**Sus scrofa SCN1B (Sodium channel regulatory subunit beta-1)**

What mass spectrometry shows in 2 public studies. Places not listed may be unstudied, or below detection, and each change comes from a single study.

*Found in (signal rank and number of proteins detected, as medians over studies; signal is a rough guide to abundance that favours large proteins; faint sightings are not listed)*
- longissimus dorsi muscle: #2800 of 5100 (1 study)
- cerebral cortex: #3100 of 4600 (1 study)
- caudate nucleus: #3400 of 5100 (1 study)

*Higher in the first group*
- 6 months vs 0 months old, large-body Lijiang pigs, in longissimus dorsi muscle of large-body Lijiang pigs: 1.8× (n=3)